**atp5pb, ATP synthase subunit b, Xenopus tropicalis**

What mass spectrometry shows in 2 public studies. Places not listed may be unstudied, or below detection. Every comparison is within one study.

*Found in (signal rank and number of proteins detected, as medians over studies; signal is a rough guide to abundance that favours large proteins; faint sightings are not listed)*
embryo [rank 310 of 1900 (1 study)]
toe tip with claw [rank 520 of 2100 (1 study)]
toe tip [rank 830 of 2300 (1 study)]
back skin [rank 990 of 2100 (1 study)]

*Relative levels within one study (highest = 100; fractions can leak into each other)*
toe tip with claw 100, toe tip 40, back skin 30

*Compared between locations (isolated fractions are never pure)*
clawed inner toe tips vs back skin, in Xenopus tropicalis: 3.4x higher (n=3)